Rbp1 (Retinol-binding protein 1), Rattus norvegicus

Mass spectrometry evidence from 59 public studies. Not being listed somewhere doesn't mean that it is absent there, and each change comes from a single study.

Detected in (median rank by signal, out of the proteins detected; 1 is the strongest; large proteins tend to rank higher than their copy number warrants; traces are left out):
- trigeminal ganglion; #480 of 4800 (1 study)
- liver; #440 of 3300 (13 studies, middle half 380 to 530)
- kidney tubules; #600 of 5900 (1 study)
- kidney; #570 of 4000 (6 studies, 290 to 930)
- lung; #660 of 5100 (3 studies, 240 to 950)
- primary hepatocytes; #460 of 2200 (1 study)
- atrial cardiomyocytes; #660 of 4400 (1 study)
- testis; #580 of 3000 (4 studies, 450 to 1100)
- retina; #350 of 690 (1 study)
- Sertoli cells; #920 of 4400 (1 study)
- INS-1 cells; #1000 of 5000 (1 study)
- liver microtissues; #440 of 880 (1 study)
- ovary; #740 of 2400 (1 study)
- INS-1 832/13 cells; #1000 of 3200 (1 study)
- cardiomyocyte-neuron co-culture; #890 of 2500 (1 study)
- glomerulus; #1400 of 6200 (1 study)
- neurointermediate lobe of pituitary; #1600 of 7400 (2 studies, 1500 to 1700)
- spleen; #960 of 2600 (1 study)
- oligodendrocyte precursor cells; #1200 of 3400 (1 study)
- cardiomyocytes; #1400 of 4200 (2 studies, 1300 to 1600)
- lateral septum; #1500 of 3800 (1 study)
- heart primordium; #2100 of 7200 (1 study)
- urine; #1100 of 1900 (1 study)
- right atrium; #1900 of 5700 (1 study)
- cochlea; #1200 of 2000 (1 study)
- spermatocytes; #1900 of 4300 (1 study)
- left atrium; #2200 of 5600 (1 study)
- spinal cord; #2400 of 6200 (3 studies, 1300 to 3000)
- hippocampus; #2600 of 6800 (4 studies, 1600 to 4200)
- cardiac fibroblasts; #1700 of 2800 (1 study)
- brain; #2500 of 5500 (2 studies, 1900 to 3100)
- heart left ventricle; #2100 of 3600 (2 studies)
- primitive heart tube; #3000 of 7100 (1 study)
- right ventricle; #2600 of 5300 (1 study)
- cerebral cortex; #2300 of 3900 (1 study)
- INS-1E cells; #4000 of 10000 (1 study)
- heart; #2700 of 4500 (6 studies, 770 to 4500)
- medial amygdala; #2700 of 4500 (1 study)
- prostate; #2600 of 3900 (1 study)
- left ventricle; #3200 of 5400 (1 study)
- spermatids; #2900 of 4200 (1 study)

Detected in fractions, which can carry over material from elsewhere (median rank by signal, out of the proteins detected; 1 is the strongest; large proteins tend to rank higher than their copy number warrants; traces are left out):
- outer renal cortex, depleted of abundant proteins; #210 of 1500 (1 study)
- primary hepatocytes, culture medium; #160 of 720 (1 study)
- juxtamedullary renal cortex, depleted of abundant proteins; #240 of 1500 (1 study)
- liver, microsomes; #1300 of 5400 (1 study)
- INS-1E cells, cytoplasm; #1600 of 6800 (1 study)

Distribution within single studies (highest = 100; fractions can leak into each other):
- lung 100, kidney 81, liver 81, testis 53, down to brain 5
- kidney 100, lung 69, testis 61
- microvascular fragment spheroids 100, angiotumoroids 51
- fractions of INS-1E cells: cytoplasm 100, whole 22, nucleus 2

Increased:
- angiotumoroid (tumor cells plus microvascular fragments) vs tumor cell spheroid — angiotumoroids of primary rat breast tumor cells co-cultured with adipose-derived microvascular fragments in low-attachment culture vs spheroids of primary rat breast tumor cells grown in low-attachment culture — quantified only in Angiotumoroid (n=4)
- MCAO with 7 days reperfusion vs sham — right cerebral cortex of adult rats — 3.5-fold (n=4)
- MCAO with 14 days reperfusion vs sham — right cerebral cortex of adult rats — 3.4-fold (n=4)
- pharmacoresistant epilepsy vs naive control — hippocampus of adult rats — 3.6-fold (n=3)
- thapsigargin 200 nM (16 h) vs untreated — rat INS-1E insulinoma cells — 2.7-fold (n=2)
- thapsigargin 200 nM (24 h) vs untreated — rat INS-1E insulinoma cells — 2.5-fold (n=2)
- pregnancy (day 18 of gestation) vs non-pregnant — liver of adult female Wistar rats — 2.3-fold (n=7)
- Tbx18 transduction vs GFP transduction — neonatal rat ventricular myocytes in culture — 1.8-fold (n=5)

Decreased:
- angiotumoroid (tumor cells plus microvascular fragments) vs microvascular fragment spheroid — angiotumoroids of primary rat breast tumor cells co-cultured with adipose-derived microvascular fragments in low-attachment culture vs spheroids of rat adipose-derived microvascular fragments grown in low-attachment culture — 1.8-fold (n=4)
- semaglutide vs untreated, in ZSF1 obese HFpEF rats — liver of rats — 1.6-fold (n=5)
- 3D spheroid culture vs 2D monolayer culture — primary cells from DMBA-induced mammary tumours of female Wistar rats, expanded in culture — 2.1-fold (n=5)

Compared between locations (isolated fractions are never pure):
- cardiac fibroblasts vs cardiomyocytes — Rattus norvegicus — 1.8-fold lower (n=3)
- cytoplasm vs total lysate — Rattus norvegicus INS-1E cells — 3.2-fold higher (n=3)
- nucleus vs total lysate — Rattus norvegicus INS-1E cells — 11-fold lower (n=3)
- tubules vs glomeruli, after ex vivo perifusion — Rattus norvegicus — 3.9-fold higher (n=3)
- left atrium vs left ventricle — heart tissue of rats — 2.8-fold higher (n=3)
- liver vs brain — Rattus norvegicus — 15-fold higher (n=8, technical repeats)
- lung vs kidney — Rattus norvegicus — 1.5-fold lower (n=4)
- testis vs liver, both fresh frozen — Rattus norvegicus — 3.7-fold lower (n=4)
- testis vs kidney — Rattus norvegicus — 1.6-fold lower (n=4)